Title: Arabidopsis thaliana HISN8 Histidinol dehydrogenase, chloroplastic

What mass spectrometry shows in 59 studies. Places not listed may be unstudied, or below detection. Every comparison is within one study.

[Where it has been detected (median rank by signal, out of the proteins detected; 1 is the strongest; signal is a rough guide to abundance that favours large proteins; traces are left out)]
• whole plant	rank 1000 of 4600 (5 studies, 760 to 2400)
• leaf epidermis (Arabidopsis thaliana with Fusarium graminearum)	rank 900 of 3600 (1 study)
• seedling	rank 950 of 3900 (20 studies, middle half 680 to 1300)
• cell suspension culture	rank 1100 of 4800 (1 study)
• leaf	rank 780 of 2600 (14 studies, middle half 740 to 980)
• leaf epidermis	rank 980 of 3700 (1 study)
• seedling (Arabidopsis thaliana with Actinacidiphila cocklensis)	rank 790 of 2400 (1 study)
• seed	rank 1500 of 7800 (1 study)
• seedling (Arabidopsis thaliana with Actinacidiphila bryophytorum)	rank 820 of 2400 (1 study)
• rosette	rank 1100 of 3800 (3 studies, 560 to 1700)
• cultured cells	rank 1200 of 3500 (3 studies, 1000 to 3200)
• shoot	rank 1400 of 4400 (5 studies, 790 to 2300)
• root	rank 1900 of 5700 (6 studies, 850 to 3500)
• dry seed	rank 1600 of 2800 (1 study)

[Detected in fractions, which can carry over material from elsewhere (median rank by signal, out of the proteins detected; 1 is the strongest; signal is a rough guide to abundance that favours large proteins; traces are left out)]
• leaf apoplast, apoplastic fluid	rank 300 of 1800 (1 study)
• leaf apoplast, apoplastic fluid (Arabidopsis thaliana with Albugo laibachii)	rank 420 of 2000 (1 study)
• leaf apoplast, apoplastic fluid (Arabidopsis thaliana with Albugo candida)	rank 480 of 2000 (1 study)
• hypocotyl, cytosol	rank 650 of 2900 (1 study)
• cell suspension culture, soluble fraction	rank 1000 of 6000 (1 study)
• seed, polysomes	rank 1400 of 5300 (1 study)

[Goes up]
• seeds of Arabidopsis thaliana Col-0 | 48 h vs 26 h after imbibition | 3.8x (n=3)
• whole seedlings of Arabidopsis thaliana Col-0 grown 3 days in the dark | 72 h white light vs 0 h (etiolated) | 1.8x (n=3)
• whole seedlings of Arabidopsis thaliana Col-0 grown 3 days in the dark | 96 h white light vs 0 h (etiolated) | 2x (n=3)

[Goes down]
• rosette leaves of Arabidopsis thaliana Col-0 plants | combined high light and chilling stress (72 h) vs control conditions, in Col-0 | 2.1x (n=3)
• Arabidopsis thaliana plants | nitrogen starvation vs control with nitrogen, in atg5 knockout | 1.5x (n=4)